Title: LPU83_3220 – Cell surface glycoprotein 1 Outer layer protein B, Rhizobium favelukesii

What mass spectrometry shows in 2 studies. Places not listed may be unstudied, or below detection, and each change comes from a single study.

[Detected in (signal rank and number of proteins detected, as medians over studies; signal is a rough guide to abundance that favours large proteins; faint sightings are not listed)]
* cultured cells — rank 620 of 3300 (1 study)

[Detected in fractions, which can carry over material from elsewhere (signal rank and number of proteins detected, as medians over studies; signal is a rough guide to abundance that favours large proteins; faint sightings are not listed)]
* cultured cells, membranes — rank 240 of 2800 (1 study)
* cultured cells, cytosol — rank 520 of 1800 (1 study)